**Tc00.1047053506635.130 (P25-alpha), Trypanosoma cruzi**

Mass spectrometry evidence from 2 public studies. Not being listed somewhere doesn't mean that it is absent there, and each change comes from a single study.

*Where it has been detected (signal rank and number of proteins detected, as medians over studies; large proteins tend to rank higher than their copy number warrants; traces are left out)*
trypomastigotes — no. 55 of 3400 (1 study)
amastigotes — no. 180 of 4700 (1 study)
epimastigotes — no. 270 of 7500 (1 study)
cultured cells — no. 310 of 1900 (1 study)